Pseudomonas aeruginosa DUF3999 domain-containing protein (PA5113)

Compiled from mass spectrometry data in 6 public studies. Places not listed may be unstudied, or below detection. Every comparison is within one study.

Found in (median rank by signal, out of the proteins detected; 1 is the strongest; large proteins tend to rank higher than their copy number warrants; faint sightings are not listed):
  cultured cells (Pseudomonas aeruginosa with Pseudomonas phage phiKZ); no. 1400 of 3300 (1 study)
  cultured cells; no. 1800 of 3800 (5 studies, 940 to 2200)
  cultured cells (Pseudomonas aeruginosa with Pseudomonas phage WCHPA-P1); no. 2000 of 3400 (1 study)

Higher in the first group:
  carbenicillin (4 h) vs untreated 4 h control — Pseudomonas aeruginosa clinical isolate LESB58 grown in cation-adjusted Mueller-Hinton broth — 5.2-fold (n=4)
  carbenicillin (4 h) vs untreated 4 h control — Pseudomonas aeruginosa clinical isolate LESlike1 grown in cation-adjusted Mueller-Hinton broth — 7.5-fold (n=4)